## Tc00.1047053503395.30 – Uncharacterized protein in Trypanosoma cruzi [Q4CSL3]

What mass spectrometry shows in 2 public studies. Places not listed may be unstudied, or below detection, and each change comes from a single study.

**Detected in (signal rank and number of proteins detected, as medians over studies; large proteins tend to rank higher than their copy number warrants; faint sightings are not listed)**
amastigotes	rank 1000 of 4700 (1 study)
epimastigotes	rank 1400 of 7500 (1 study)
trypomastigotes	rank 1300 of 3400 (1 study)
cultured cells	rank 1100 of 1900 (1 study)